# PA4199 – Probable acyl-CoA dehydrogenase in Pseudomonas aeruginosa

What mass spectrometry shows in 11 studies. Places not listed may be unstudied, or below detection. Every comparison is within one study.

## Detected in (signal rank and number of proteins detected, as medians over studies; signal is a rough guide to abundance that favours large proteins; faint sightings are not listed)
- cultured cells (Pseudomonas aeruginosa with Pseudomonas phage WCHPA-P1) | rank 200 of 3400 (1 study)
- cultured cells | rank 510 of 3100 (8 studies, middle half 380 to 760)
- cultured cells (Pseudomonas aeruginosa with Pseudomonas phage phiKZ) | rank 900 of 3000 (2 studies, 840 to 960)

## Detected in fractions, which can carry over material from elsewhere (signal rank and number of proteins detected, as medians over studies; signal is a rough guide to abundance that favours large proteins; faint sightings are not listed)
- cultured cells, cell surface | rank 210 of 930 (1 study)